**Golgi associated, gamma adaptin ear containing, ARF binding protein 3 (GGA3) in Chlorocebus sabaeus**

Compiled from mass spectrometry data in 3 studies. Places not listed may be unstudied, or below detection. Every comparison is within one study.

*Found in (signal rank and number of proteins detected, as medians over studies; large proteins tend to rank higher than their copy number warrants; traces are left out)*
Vero E6 cells (Chlorocebus sabaeus with Severe acute respiratory syndrome coronavirus 2) — no. 2600 of 5200 (2 studies, 2100 to 3100)
Vero E6 cells — no. 2900 of 5100 (2 studies, 2600 to 3300)
COS-7 cells — no. 4800 of 7900 (1 study)